Bacteroides thetaiotaomicron Spermidine/putrescine import ATP-binding protein PotA (potA)

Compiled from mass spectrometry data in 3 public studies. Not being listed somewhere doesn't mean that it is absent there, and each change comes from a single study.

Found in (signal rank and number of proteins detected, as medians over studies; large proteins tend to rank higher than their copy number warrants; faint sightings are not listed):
  cultured cells [no. 1200 of 1900 (2 studies, 1200 to 1300)]
  cultured cells (Bacteroides thetaiotaomicron with Agathobacter rectalis) [no. 1400 of 2000 (1 study)]

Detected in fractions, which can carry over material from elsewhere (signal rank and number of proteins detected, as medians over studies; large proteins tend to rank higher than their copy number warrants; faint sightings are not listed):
  cultured cells, membranes [no. 650 of 3200 (1 study)]

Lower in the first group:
  mucin vs glucose as sole carbon source, in Bacteroides thetaiotaomicron VPI-5482 cultures in minimal medium: 2.5× (n=3)